Mycobacterium tuberculosis lipC (Esterase LipC)

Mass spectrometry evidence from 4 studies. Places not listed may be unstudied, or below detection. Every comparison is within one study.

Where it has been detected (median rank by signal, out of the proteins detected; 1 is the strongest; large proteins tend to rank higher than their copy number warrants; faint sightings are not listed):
cultured cells — no. 1200 of 2300 (2 studies, 1100 to 1300)

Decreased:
Mycobacterium tuberculosis H37Rv cultured in Middlebrook 7H9 broth | DETA/NO (20 h) vs untreated | 6.7x (n=3)
cell lysate of Mycobacterium tuberculosis clinical isolate S169 cultures | acid stress pH 4.5 vs pH 6.5 | 2.4x (n=3)